## Sus scrofa DHRS13 (Dehydrogenase/reductase 13) [F1RNA5]

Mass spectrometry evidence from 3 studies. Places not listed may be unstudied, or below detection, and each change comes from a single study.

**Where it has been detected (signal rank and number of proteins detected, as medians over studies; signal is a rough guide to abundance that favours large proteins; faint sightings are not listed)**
- pancreas: rank 2900 of 6900 (1 study)
- ileum: rank 2100 of 3300 (1 study)
- caudate nucleus: rank 3100 of 5100 (1 study)